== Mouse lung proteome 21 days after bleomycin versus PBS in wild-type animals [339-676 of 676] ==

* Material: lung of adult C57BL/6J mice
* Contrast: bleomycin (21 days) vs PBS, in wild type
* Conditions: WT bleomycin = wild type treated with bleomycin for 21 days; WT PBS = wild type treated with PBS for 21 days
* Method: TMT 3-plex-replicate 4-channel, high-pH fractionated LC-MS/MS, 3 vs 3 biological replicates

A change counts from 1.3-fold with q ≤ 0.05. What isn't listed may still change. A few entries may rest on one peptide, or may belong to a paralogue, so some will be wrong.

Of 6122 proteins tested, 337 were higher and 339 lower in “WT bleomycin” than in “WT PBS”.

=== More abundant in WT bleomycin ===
Ig lambda-1 chain C region (P01843): 1.5-fold; Tumor necrosis factor alpha-induced protein 8-like protein 2 (Tnfaip8l2) [Q9D8Y7]: 1.5-fold; Complement component C9 (C9) [P06683]: 1.5-fold; Cathepsin Z (Ctsz) [Q9WUU7]: 1.5-fold; Guanine deaminase (Gda) [Q9R111]: 1.5-fold; Matrix Gla protein (Mgp) [P19788]: 1.5-fold; Glutathione peroxidase 3 (Gpx3) [P46412]: 1.5-fold; Small ribosomal subunit protein eS27-like (Rps27l) [Q6ZWY3]: 1.5-fold; Tetratricopeptide repeat protein 9A (Ttc9) [Q3V038]: 1.5-fold; Translationally-controlled tumor protein (Tpt1) [P63028]: 1.5-fold; Serine/threonine-protein kinase DCLK1 (Dclk1) [Q9JLM8]: 1.5-fold; Ankyrin repeat domain-containing protein 34B (Ankrd34b) [Q3UUF8]: 1.5-fold; von Willebrand factor A domain-containing protein 1 (Vwa1) [Q8R2Z5]: 1.5-fold; Tubulin beta-6 chain (Tubb6) [Q922F4]: 1.5-fold; Major urinary protein 3 (Mup3) [P04939]: 1.5-fold; Beta-hexosaminidase subunit beta (Hexb) [P20060]: 1.5-fold; Microtubule-associated protein 2 (Map2) [P20357]: 1.5-fold; Plasminogen receptor (KT) (Plgrkt) [Q9D3P8]: 1.5-fold; Unconventional myosin-VIIa (Myo7a) [P97479]: 1.5-fold; Interleukin-1 receptor accessory protein (Il1rap) [Q61730]: 1.5-fold; CD63 antigen (Cd63) [P41731]: 1.5-fold; Macrophage-capping protein (Capg) [P24452]: 1.5-fold; Inhibitor of nuclear factor kappa-B kinase-interacting protein (Ikbip) [Q9DBZ1]: 1.5-fold; Glia-derived nexin (Serpine2) [Q07235]: 1.5-fold; Complement C4-B (C4b) [P01029]: 1.5-fold; Collagen alpha-1(IV) chain (Col4a1) [P02463]: 1.5-fold; Apolipoprotein E (Apoe) [P08226]: 1.5-fold; Serpin H1 (Serpinh1) [P19324]: 1.5-fold; Four and a half LIM domains protein 3 (Fhl3) [Q9R059]: 1.5-fold.
Pregnancy zone protein (Pzp) [Q61838]: 1.5-fold; Epidermal growth factor receptor (Egfr) [Q01279]: 1.5-fold; Sialoadhesin (Siglec1) [Q62230]: 1.5-fold; Protein mono-ADP-ribosyltransferase PARP3 (Parp3) [Q3ULW8]: 1.5-fold; Murinoglobulin-1 (Mug1) [P28665]: 1.5-fold; Metalloproteinase inhibitor 2 (Timp2) [P25785]: 1.5-fold; Lysosomal protective protein (Ctsa) [P16675]: 1.5-fold; Apolipoprotein C-I (Apoc1) [P34928]: 1.4-fold; Prothrombin (F2) [P19221]: 1.4-fold; NFAT activation molecule 1 (Nfam1) [Q8R4V1]: 1.4-fold; Creatine kinase U-type, mitochondrial (Ckmt1) [P30275]: 1.4-fold; Peptidyl-prolyl cis-trans isomerase C (Ppic) [P30412]: 1.4-fold; Cytohesin-4 (Cyth4) [Q80YW0]: 1.4-fold; Proliferating cell nuclear antigen (Pcna) [P17918]: 1.4-fold; Heme oxygenase 1 (Hmox1) [P14901]: 1.4-fold; Progranulin (Grn) [P28798]: 1.4-fold; Disabled homolog 2 (Dab2) [P98078]: 1.4-fold; Ig kappa chain V-III region PC 3741/TEPC 111 (P01660): 1.4-fold; Complement factor D (Cfd) [P03953]: 1.4-fold; Proto-oncogene vav (Vav1) [P27870]: 1.4-fold; DNA replication licensing factor MCM4 (Mcm4) [P49717]: 1.4-fold; 5'-3' exonuclease PLD3 (Pld3) [O35405]: 1.4-fold; Ribosomal protein eL22-like 1 (Rpl22l1) [Q9D7S7]: 1.4-fold; Collagen alpha-2(I) chain (Col1a2) [Q01149]: 1.4-fold; DNA (cytosine-5)-methyltransferase 3A (Dnmt3a) [O88508]: 1.4-fold; Olfactomedin-like protein 3 (Olfml3) [Q8BK62]: 1.4-fold; Carboxypeptidase N catalytic chain (Cpn1) [Q9JJN5]: 1.4-fold; ADAMTS-like protein 2 (Adamtsl2) [Q7TSK7]: 1.4-fold; Collagen alpha-2(IV) chain (Col4a2) [P08122]: 1.4-fold.
C-C motif chemokine 21c (Ccl21c) [P86793]: 1.4-fold; Interferon alpha/beta receptor 2 (Ifnar2) [O35664]: 1.4-fold; Protein BEX6 (Bex6) [Q3TZW7]: 1.4-fold; Macrophage colony-stimulating factor 1 receptor (Csf1r) [P09581]: 1.4-fold; Metalloreductase STEAP4 (Steap4) [Q923B6]: 1.4-fold; Z-DNA-binding protein 1 (Zbp1) [Q9QY24]: 1.4-fold; Collagen alpha-1(I) chain (Col1a1) [P11087]: 1.4-fold; Interferon-activable protein 205-A (Ifi205a) [Q8CGE8]: 1.4-fold; Beta-glucuronidase (Gusb) [P12265]: 1.4-fold; CTP synthase 1 (Ctps1) [P70698]: 1.4-fold; Trimethyllysine dioxygenase, mitochondrial (Tmlhe) [Q91ZE0]: 1.4-fold; Pulmonary surfactant-associated protein D (Sftpd) [P50404]: 1.4-fold; Monocyte differentiation antigen CD14 (Cd14) [P10810]: 1.4-fold; Ras GTPase-activating protein 4 (Rasa4) [Q6PFQ7]: 1.4-fold; Cystatin-B (Cstb) [Q62426]: 1.4-fold; Ras association domain-containing protein 4 (Rassf4) [Q8CB96]: 1.4-fold; Protein SET (Set) [Q9EQU5]: 1.4-fold; Lysophosphatidylcholine acyltransferase 2 (Lpcat2) [Q8BYI6]: 1.4-fold; Prolyl 4-hydroxylase subunit alpha-2 (P4ha2) [Q60716]: 1.4-fold; Carboxypeptidase N subunit 2 (Cpn2) [Q9DBB9]: 1.4-fold; Peptidyl-prolyl cis-trans isomerase FKBP5 (Fkbp5) [Q64378]: 1.4-fold; Sarcospan (Sspn) [Q62147]: 1.4-fold; Scavenger receptor cysteine-rich type 1 protein M130 (Cd163) [Q2VLH6]: 1.4-fold; Sulfhydryl oxidase 1 (Qsox1) [Q8BND5]: 1.4-fold; Zinc finger and BTB domain-containing protein 9 (Zbtb9) [Q8CDC7]: 1.4-fold; Mannosyl-oligosaccharide 1,2-alpha-mannosidase IB (Man1a2) [P39098]: 1.4-fold; Syntaxin-1B (Stx1b) [P61264]: 1.4-fold; Tartrate-resistant acid phosphatase type 5 (Acp5) [Q05117]: 1.4-fold; Uridine phosphorylase 1 (Upp1) [P52624]: 1.4-fold.
Phosphatidylinositol-glycan-specific phospholipase D (Gpld1) [O70362]: 1.4-fold; Involucrin (Ivl) [P48997]: 1.4-fold; Transmembrane emp24 domain-containing protein 3 (Tmed3) [Q78IS1]: 1.4-fold; Protein NDRG1 (Ndrg1) [Q62433]: 1.4-fold; DNA replication licensing factor MCM3 (Mcm3) [P25206]: 1.4-fold; Pro-cathepsin H (Ctsh) [P49935]: 1.4-fold; TRAF-interacting protein with FHA domain-containing protein A (Tifa) [Q793I8]: 1.4-fold; Galectin-3-binding protein (Lgals3bp) [Q07797]: 1.4-fold; Apolipoprotein C-III (Apoc3) [P33622]: 1.4-fold; Sushi domain-containing protein 2 (Susd2) [Q9DBX3]: 1.4-fold; Diphosphoinositol polyphosphate phosphohydrolase 2 (Nudt4) [Q8R2U6]: 1.4-fold; Complement C1q tumor necrosis factor-related protein 5 (C1qtnf5) [Q8K479]: 1.4-fold; Serum amyloid P-component (Apcs) [P12246]: 1.4-fold; Protein FAM117A (Fam117a) [Q7TNF9]: 1.4-fold; Immunoglobulin kappa variable 5-48 (Igkv5-48) [P01642]: 1.4-fold; Retinal guanylyl cyclase 1 (Gucy2e) [P52785]: 1.4-fold; Bone marrow proteoglycan (Prg2) [Q61878]: 1.4-fold; Procollagen C-endopeptidase enhancer 1 (Pcolce) [Q61398]: 1.4-fold; EMILIN-1 (Emilin1) [Q99K41]: 1.4-fold; Galectin-3 (Lgals3) [P16110]: 1.4-fold; Ribonucleoside-diphosphate reductase large subunit (Rrm1) [P07742]: 1.3-fold; Interferon-induced protein with tetratricopeptide repeats 3 (Ifit3) [Q64345]: 1.3-fold; Secreted phosphoprotein 24 (Spp2) [Q8K1I3]: 1.3-fold; X-ray repair cross-complementing protein 5 (Xrcc5) [P27641]: 1.3-fold; Neuronal cell adhesion molecule (Nrcam) [Q810U4]: 1.3-fold; Mannose-binding protein C (Mbl2) [P41317]: 1.3-fold; H-2 class I histocompatibility antigen, Q10 alpha chain (H2-Q10) [P01898]: 1.3-fold; RNA-binding protein 3 (Rbm3) [O89086]: 1.3-fold; Glucosamine-6-phosphate deaminase 1 (Gnpda1) [O88958]: 1.3-fold.
VPS10 domain-containing receptor SorCS2 (Sorcs2) [Q9EPR5]: 1.3-fold; Tudor domain-containing protein 1 (Tdrd1) [Q99MV1]: 1.3-fold; Pleckstrin homology domain-containing family O member 2 (Plekho2) [Q8K124]: 1.3-fold; Four and a half LIM domains protein 2 (Fhl2) [O70433]: 1.3-fold; Inverted formin-2 (Inf2) [Q0GNC1]: 1.3-fold; Ribosome-binding protein 1 (Rrbp1) [Q99PL5]: 1.3-fold; Procollagen-lysine,2-oxoglutarate 5-dioxygenase 2 (Plod2) [Q9R0B9]: 1.3-fold; Three-prime repair exonuclease 1 (Trex1) [Q91XB0]: 1.3-fold; Adenine phosphoribosyltransferase (Aprt) [P08030]: 1.3-fold; Alpha-mannosidase 2 (Man2a1) [P27046]: 1.3-fold; Palmitoyl-protein thioesterase 1 (Ppt1) [O88531]: 1.3-fold; C-type mannose receptor 2 (Mrc2) [Q64449]: 1.3-fold; Hexokinase HKDC1 (Hkdc1) [Q91W97]: 1.3-fold; Sphingosine-1-phosphate lyase 1 (Sgpl1) [Q8R0X7]: 1.3-fold; Conserved oligomeric Golgi complex subunit 8 (Cog8) [Q9JJA2]: 1.3-fold; Lysosomal dipeptide transporter MFSD1 (Mfsd1) [Q9DC37]: 1.3-fold; Protein prune homolog 2 (Prune2) [Q52KR3]: 1.3-fold; DNA dC->dU-editing enzyme APOBEC-3 (Apobec3) [Q99J72]: 1.3-fold; Raftlin (Rftn1) [Q6A0D4]: 1.3-fold; 2-(3-amino-3-carboxypropyl)histidine synthase subunit 1 (Dph1) [Q5NCQ5]: 1.3-fold; Zinc finger CCHC domain-containing protein 24 (Zcchc24) [B2RVL6]: 1.3-fold; SPARC-like protein 1 (Sparcl1) [P70663]: 1.3-fold; Reticulon-4 receptor-like 2 (Rtn4rl2) [Q7M6Z0]: 1.3-fold; Amyloid-beta A4 precursor protein-binding family A member 1 (Apba1) [B2RUJ5]: 1.3-fold; Septin-5 (Septin5) [Q9Z2Q6]: 1.3-fold; H-2 class II histocompatibility antigen gamma chain (Cd74) [P04441]: 1.3-fold; Scavenger receptor class B member 1 (Scarb1) [Q61009]: 1.3-fold; DNA topoisomerase 2-alpha (Top2a) [Q01320]: 1.3-fold; Hypoxanthine-guanine phosphoribosyltransferase (Hprt1) [P00493]: 1.3-fold.
Ataxin-1-like (Atxn1l) [P0C7T6]: 1.3-fold; Protein Z-dependent protease inhibitor (Serpina10) [Q8R121]: 1.3-fold; Ig lambda-3 chain C region (Iglc3) [P01845]: 1.3-fold; Nck-associated protein 1-like (Nckap1l) [Q8K1X4]: 1.3-fold; MLV-related proviral Env polyprotein (P10404): 1.3-fold; Peptide deformylase, mitochondrial (Pdf) [S4R2K0]: 1.3-fold; Beta-mannosidase (Manba) [Q8K2I4]: 1.3-fold; Sodium-dependent phosphate transporter 2 (Slc20a2) [Q80UP8]: 1.3-fold; Apolipoprotein A-II (Apoa2) [P09813]: 1.3-fold; Cyclin-dependent kinase 1 (Cdk1) [P11440]: 1.3-fold; Stromelysin-1 (Mmp3) [P28862]: 1.3-fold; Semaphorin-7A (Sema7a) [Q9QUR8]: 1.3-fold; Formylglycine-generating enzyme (Sumf1) [Q8R0F3]: 1.3-fold; 2'-5'-oligoadenylate synthase 1A (Oas1a) [P11928]: 1.3-fold; Alpha-enolase (Eno1) [P17182]: 1.3-fold; mRNA decay activator protein ZFP36L1 (Zfp36l1) [P23950]: 1.3-fold; DNA replication licensing factor MCM6 (Mcm6) [P97311]: 1.3-fold; Procollagen galactosyltransferase 1 (Colgalt1) [Q8K297]: 1.3-fold; Peptidyl-prolyl cis-trans isomerase FKBP9 (Fkbp9) [Q9Z247]: 1.3-fold; Rab9 effector protein with kelch motifs (Rabepk) [Q8VCH5]: 1.3-fold; Atypical kinase COQ8B, mitochondrial (Coq8b) [Q566J8]: 1.3-fold; Large ribosomal subunit protein eL37 (Rpl37) [Q9D823]: 1.3-fold; Insulin-like growth factor-binding protein 2 (Igfbp2) [P47877]: 1.3-fold.

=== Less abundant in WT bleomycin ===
Cysteine-rich protein 2 (Crip2) [Q9DCT8]: 1.4-fold; Na(+)/H(+) exchange regulatory cofactor NHE-RF2 (Nherf2) [Q9JHL1]: 1.4-fold; Guanine nucleotide-binding protein G(I)/G(S)/G(O) subunit gamma-T2 (Gngt2) [Q61017]: 1.4-fold; Carbonic anhydrase 14 (Ca14) [Q9WVT6]: 1.4-fold; Fatty acid-binding protein, liver (Fabp1) [P12710]: 1.4-fold; TBC1 domain family member 9 (Tbc1d9) [Q3UYK3]: 1.4-fold; GTPase KRas (Kras) [P32883]: 1.4-fold; Platelet factor 4 (Pf4) [Q9Z126]: 1.4-fold; LIM zinc-binding domain-containing Nebulette (Nebl) [Q9DC07]: 1.4-fold; Ras-related protein R-Ras2 (Rras2) [P62071]: 1.4-fold; CD9 antigen (Cd9) [P40240]: 1.4-fold; Protein NipSnap homolog 1 (Nipsnap1) [O55125]: 1.4-fold; Leucine-rich repeat-containing protein 1 (Lrrc1) [Q80VQ1]: 1.4-fold; Endomucin (Emcn) [Q9R0H2]: 1.4-fold; Methanethiol oxidase (Selenbp1) [P17563]: 1.4-fold; Partitioning defective 6 homolog beta (Pard6b) [Q9JK83]: 1.4-fold; Cingulin (Cgn) [P59242]: 1.4-fold; Unconventional myosin-Ib (Myo1b) [P46735]: 1.4-fold; Inositol polyphosphate-5-phosphatase A (Inpp5a) [Q7TNC9]: 1.4-fold; Ammonium transporter Rh type A (Rhag) [Q9QUT0]: 1.4-fold; Sodium/potassium-transporting ATPase subunit alpha-2 (Atp1a2) [Q6PIE5]: 1.4-fold; Propionyl-CoA carboxylase alpha chain, mitochondrial (Pcca) [Q91ZA3]: 1.4-fold; Adhesion G protein-coupled receptor E5 (Adgre5) [Q9Z0M6]: 1.4-fold; Urea transporter 1 (Slc14a1) [Q8VHL0]: 1.4-fold; Catenin alpha-1 (Ctnna1) [P26231]: 1.4-fold; Protein AATF (Aatf) [Q9JKX4]: 1.4-fold; Endothelial cell-selective adhesion molecule (Esam) [Q925F2]: 1.4-fold; Heat shock 70 kDa protein 12B (Hspa12b) [Q9CZJ2]: 1.4-fold; Tyrosine-protein kinase Yes (Yes1) [Q04736]: 1.4-fold; Carboxylesterase 1F (Ces1f) [Q91WU0]: 1.4-fold.
Ras-related protein Rap-2a (Rap2a) [Q80ZJ1]: 1.4-fold; Glutathione S-transferase theta-3 (Gstt3) [Q99L20]: 1.4-fold; Flavin-containing monooxygenase 5 (Fmo5) [P97872]: 1.4-fold; Protein S100-A9 (S100a9) [P31725]: 1.4-fold; BAR/IMD domain-containing adapter protein 2-like 1 (Baiap2l1) [Q9DBJ3]: 1.4-fold; Plasma membrane calcium-transporting ATPase 4 (Atp2b4) [Q6Q477]: 1.4-fold; Gamma-adducin (Add3) [Q9QYB5]: 1.4-fold; Coronin-2B (Coro2b) [Q8BH44]: 1.4-fold; Reticulon-1 (Rtn1) [Q8K0T0]: 1.4-fold; Phospholipid scramblase 4 (Plscr4) [P58196]: 1.4-fold; Membrane-associated progesterone receptor component 1 (Pgrmc1) [O55022]: 1.4-fold; Sodium-dependent noradrenaline transporter (Slc6a2) [O55192]: 1.4-fold; Thrombomodulin (Thbd) [P15306]: 1.4-fold; Ras-related protein Rab-12 (Rab12) [P35283]: 1.4-fold; Cathelicidin antimicrobial peptide (Camp) [P51437]: 1.4-fold; Unconventional myosin-Ic (Myo1c) [Q9WTI7]: 1.4-fold; Alpha-synuclein (Snca) [O55042]: 1.4-fold; Neutrophil gelatinase-associated lipocalin (Lcn2) [P11672]: 1.4-fold; Tensin-2 (Tns2) [Q8CGB6]: 1.4-fold; Protein phosphatase 1 regulatory inhibitor subunit 16B (Ppp1r16b) [Q8VHQ3]: 1.4-fold; Carboxylesterase 1E (Ces1e) [Q64176]: 1.4-fold; Tetraspanin-9 (Tspan9) [Q8BJU2]: 1.4-fold; Sodium-dependent phosphate transport protein 2B (Slc34a2) [Q9DBP0]: 1.4-fold; Dipeptidyl peptidase 4 (Dpp4) [P28843]: 1.4-fold; Tubulin polymerization-promoting protein (Tppp) [Q7TQD2]: 1.4-fold; Ribose-phosphate pyrophosphokinase 2 (Prps2) [Q9CS42]: 1.4-fold; CD151 antigen (Cd151) [O35566]: 1.4-fold; Delta-1-pyrroline-5-carboxylate dehydrogenase, mitochondrial (Aldh4a1) [Q8CHT0]: 1.4-fold; Protein kinase C epsilon type (Prkce) [P16054]: 1.4-fold; LIM and calponin homology domains-containing protein 1 (Limch1) [Q3UH68]: 1.4-fold.
Cytohesin-3 (Cyth3) [O08967]: 1.4-fold; Tight junction protein 2 (Tjp2) [Q9Z0U1]: 1.4-fold; Solute carrier family 25 member 35 (Slc25a35) [Q5SWT3]: 1.4-fold; Protein kinase C iota type (Prkci) [Q62074]: 1.4-fold; Granzyme A (Gzma) [P11032]: 1.4-fold; Neutrophilic granule protein (Ngp) [O08692]: 1.4-fold; Zinc transporter ZIP4 (Slc39a4) [Q78IQ7]: 1.4-fold; Tubulinyl-Tyr carboxypeptidase 1 (Vash1) [Q8C1W1]: 1.4-fold; WD repeat-containing protein 89 (Wdr89) [Q9D0R9]: 1.4-fold; Adhesion G protein-coupled receptor F5 (Adgrf5) [G5E8Q8]: 1.4-fold; Atrial natriuretic peptide receptor 3 (Npr3) [P70180]: 1.4-fold; Dual specificity protein phosphatase 14 (Dusp14) [Q9JLY7]: 1.4-fold; Zinc finger MIZ domain-containing protein 2 (Zmiz2) [Q8CIE2]: 1.4-fold; Adhesion G protein-coupled receptor L3 (Adgrl3) [Q80TS3]: 1.4-fold; Tight junction protein 1 (Tjp1) [P39447]: 1.4-fold; Ras-related protein Rab-3A (Rab3a) [P63011]: 1.4-fold; Surfactant protein C (Sftpc) [P21841]: 1.4-fold; Phospholipid phosphatase 3 (Plpp3) [Q99JY8]: 1.4-fold; CDGSH iron-sulfur domain-containing protein 1 (Cisd1) [Q91WS0]: 1.4-fold; Mitochondrial dicarboxylate carrier (Slc25a10) [Q9QZD8]: 1.4-fold; sn-1-specific diacylglycerol lipase ABHD11 (Abhd11) [Q8K4F5]: 1.4-fold; Ensconsin (Map7) [O88735]: 1.3-fold; 3-hydroxyisobutyrate dehydrogenase, mitochondrial (Hibadh) [Q99L13]: 1.3-fold; ADP-ribose glycohydrolase MACROD1 (Macrod1) [Q922B1]: 1.3-fold; Methylglutaconyl-CoA hydratase, mitochondrial (Auh) [Q9JLZ3]: 1.3-fold; Mitochondrial pyruvate carrier 2 (Mpc2) [Q9D023]: 1.3-fold; Neutrophil collagenase (Mmp8) [O70138]: 1.3-fold; Protein sprouty homolog 1 (Spry1) [Q9QXV9]: 1.3-fold; Methylcrotonoyl-CoA carboxylase subunit alpha, mitochondrial (Mccc1) [Q99MR8]: 1.3-fold; Cytochrome b (Mt-Cyb) [P00158]: 1.3-fold.
Transforming growth factor beta receptor type 3 (Tgfbr3) [O88393]: 1.3-fold; OCIA domain-containing protein 2 (Ociad2) [Q9D8W7]: 1.3-fold; Tubulin beta-1 chain (Tubb1) [A2AQ07]: 1.3-fold; Histone H1.4 (H1-4) [P43274]: 1.3-fold; Coxsackievirus and adenovirus receptor homolog (Cxadr) [P97792]: 1.3-fold; Membrane-associated guanylate kinase, WW and PDZ domain-containing protein 3 (Magi3) [Q9EQJ9]: 1.3-fold; Rhotekin-2 (Rtkn2) [Q14B46]: 1.3-fold; Homeodomain-only protein (Hopx) [Q8R1H0]: 1.3-fold; Tubulin alpha-8 chain (Tuba8) [Q9JJZ2]: 1.3-fold; Integrin beta-3 (Itgb3) [O54890]: 1.3-fold; Sorbin and SH3 domain-containing protein 1 (Sorbs1) [Q62417]: 1.3-fold; Fermitin family homolog 2 (Fermt2) [Q8CIB5]: 1.3-fold; Vesicle-associated membrane protein 5 (Vamp5) [Q9Z2P8]: 1.3-fold; Harmonin-binding protein USHBP1 (Ushbp1) [Q8R370]: 1.3-fold; Paxillin (Pxn) [Q8VI36]: 1.3-fold; Hematopoietic progenitor cell antigen CD34 (Cd34) [Q64314]: 1.3-fold; RalA-binding protein 1 (Ralbp1) [Q62172]: 1.3-fold; cAMP-dependent protein kinase catalytic subunit alpha (Prkaca) [P05132]: 1.3-fold; Ras-related protein Rab-27B (Rab27b) [Q99P58]: 1.3-fold; Podocalyxin (Podxl) [Q9R0M4]: 1.3-fold; Amphiphysin (Amph) [Q7TQF7]: 1.3-fold; Voltage-gated monoatomic cation channel TMEM109 (Tmem109) [Q3UBX0]: 1.3-fold; ABC-type organic anion transporter ABCA8B (Abca8b) [Q8K440]: 1.3-fold; Neuropilin-1 (Nrp1) [P97333]: 1.3-fold; Propionyl-CoA carboxylase beta chain, mitochondrial (Pccb) [Q99MN9]: 1.3-fold; Oxaloacetate tautomerase Fahd2a, mitochondrial (Fahd2a) [Q3TC72]: 1.3-fold; 2-amino-3-ketobutyrate coenzyme A ligase, mitochondrial (Gcat) [O88986]: 1.3-fold; Enoyl-CoA hydratase, mitochondrial (Echs1) [Q8BH95]: 1.3-fold; Rieske domain-containing protein (Rfesd) [Q8K2P6]: 1.3-fold; Dystrobrevin alpha (Dtna) [Q9D2N4]: 1.3-fold.
Ubiquitin carboxyl-terminal hydrolase MINDY-2 (Mindy2) [Q6PDI6]: 1.3-fold; Receptor-transporting protein 3 (Rtp3) [Q5QGU6]: 1.3-fold; Endoglin (Eng) [Q63961]: 1.3-fold; Moesin (Msn) [P26041]: 1.3-fold; Transmembrane protein 201 (Tmem201) [A2A8U2]: 1.3-fold; Specifically androgen-regulated gene protein (Sarg) [Q8BI29]: 1.3-fold; Actin-binding LIM protein 3 (Ablim3) [Q69ZX8]: 1.3-fold; Tubulin alpha-4A chain (Tuba4a) [P68368]: 1.3-fold; Epithelial cell adhesion molecule (Epcam) [Q99JW5]: 1.3-fold; Epidermal growth factor receptor kinase substrate 8-like protein 2 (Eps8l2) [Q99K30]: 1.3-fold; CTD small phosphatase-like protein (Ctdspl) [P58465]: 1.3-fold; Ubiquinol-cytochrome c reductase complex assembly factor 1 (Uqcc1) [Q9CWU6]: 1.3-fold; Heat shock protein beta-1 (Hspb1) [P14602]: 1.3-fold; Calponin-1 (Cnn1) [Q08091]: 1.3-fold; Chloride intracellular channel protein 4 (Clic4) [Q9QYB1]: 1.3-fold; Platelet glycoprotein Ib beta chain (Gp1bb) [P56400]: 1.3-fold; Dystroglycan 1 (Dag1) [Q62165]: 1.3-fold; Platelet glycoprotein Ib alpha chain (Gp1ba) [O35930]: 1.3-fold; Translocator protein (Tspo) [P50637]: 1.3-fold; Adenosine 5'-monophosphoramidase HINT2 (Hint2) [Q9D0S9]: 1.3-fold; Receptor expression-enhancing protein 6 (Reep6) [Q9JM62]: 1.3-fold; Hemoglobin subunit alpha (Hba) [P01942]: 1.3-fold; Estradiol 17-beta-dehydrogenase 11 (Hsd17b11) [Q9EQ06]: 1.3-fold; Acyl-coenzyme A thioesterase 2, mitochondrial (Acot2) [Q9QYR9]: 1.3-fold; Synaptophysin-like protein 1 (Sypl1) [O09117]: 1.3-fold; Myeloperoxidase (Mpo) [P11247]: 1.3-fold; Trichoplein keratin filament-binding protein (Tchp) [Q3TVW5]: 1.3-fold; Radixin (Rdx) [P26043]: 1.3-fold; Isovaleryl-CoA dehydrogenase, mitochondrial (Ivd) [Q9JHI5]: 1.3-fold; Endothelial cell-specific chemotaxis regulator (Ecscr) [Q3TZW0]: 1.3-fold.
Fatty-acid amide hydrolase 1 (Faah) [O08914]: 1.3-fold; Protein cordon-bleu (Cobl) [Q5NBX1]: 1.3-fold; Caveolin-2 (Cav2) [Q9WVC3]: 1.3-fold; Integrin beta-1 (Itgb1) [P09055]: 1.3-fold; Putative hydrolase DDAH2 (Ddah2) [Q99LD8]: 1.3-fold; Superoxide dismutase [Mn], mitochondrial (Sod2) [P09671]: 1.3-fold; Kinesin-like protein KIF21A (Kif21a) [Q9QXL2]: 1.3-fold; Junctional adhesion molecule A (F11r) [O88792]: 1.3-fold; cGMP-inhibited 3',5'-cyclic phosphodiesterase 3A (Pde3a) [Q9Z0X4]: 1.3-fold; Serum paraoxonase/lactonase 3 (Pon3) [Q62087]: 1.3-fold; Acyl-coenzyme A thioesterase 1 (Acot1) [O55137]: 1.3-fold; Death-associated protein kinase 2 (Dapk2) [Q8VDF3]: 1.3-fold; Phospholipid-transporting ATPase ABCA3 (Abca3) [Q8R420]: 1.3-fold; Succinate--CoA ligase [GDP-forming] subunit beta, mitochondrial (Suclg2) [Q9Z2I8]: 1.3-fold; Protein FAM118A (Fam118a) [Q91YN1]: 1.3-fold; 5-aminolevulinate synthase, non-specific, mitochondrial (Alas1) [Q8VC19]: 1.3-fold; Unconventional myosin-Vb (Myo5b) [P21271]: 1.3-fold; Oxidoreductase NAD-binding domain-containing protein 1 (Oxnad1) [Q8VE38]: 1.3-fold; Neuronal membrane glycoprotein M6-a (Gpm6a) [P35802]: 1.3-fold; Deoxyguanosine kinase, mitochondrial (Dguok) [Q9QX60]: 1.3-fold.